Translation elongation factor EF1B beta/delta subunit guanine nucleotide exchange domain-containing protein (VIT_17s0000g01540) in Vitis vinifera [D7SGX1]

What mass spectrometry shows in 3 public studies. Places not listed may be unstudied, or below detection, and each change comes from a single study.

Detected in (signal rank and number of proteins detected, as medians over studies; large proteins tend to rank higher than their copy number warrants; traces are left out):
- leaf petiole; rank 78 of 3900 (1 study)
- leaf petiole (Vitis vinifera with Grapevine red blotch virus); rank 88 of 4000 (1 study)
- berry mesocarp; rank 120 of 1400 (1 study)
- young leaf (Vitis vinifera with Grapevine red blotch virus); rank 210 of 2400 (1 study)
- berry skin (Vitis vinifera with Vitis berlandieri with Vitis riparia); rank 150 of 1000 (1 study)
- young leaf; rank 240 of 2400 (1 study)
- leaf (Vitis vinifera with Grapevine red blotch virus); rank 270 of 3000 (1 study)
- leaf; rank 270 of 2900 (1 study)
- berry skin (Vitis vinifera with Vitis labrusca); rank 150 of 820 (1 study)
- berry skin; rank 190 of 1000 (1 study)

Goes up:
- berry mesocarp of Niagara Rosada grapevine; post-veraison vs veraison: 1.6x (n=3)